**CTHT_0044200 Endoplasmic reticulum chaperone BiP, Chaetomium thermophilum**

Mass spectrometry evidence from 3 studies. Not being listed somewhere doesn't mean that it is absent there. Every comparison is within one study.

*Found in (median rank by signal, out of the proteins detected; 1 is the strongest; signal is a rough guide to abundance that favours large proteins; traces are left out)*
- mycelium; rank 45 of 3700 (1 study)
- cultured cells; rank 280 of 5000 (1 study)

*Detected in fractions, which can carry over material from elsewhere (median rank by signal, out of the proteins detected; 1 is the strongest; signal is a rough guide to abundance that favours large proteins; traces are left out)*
- cultured cells, high-molecular-weight SEC fractions; rank 340 of 3000 (1 study)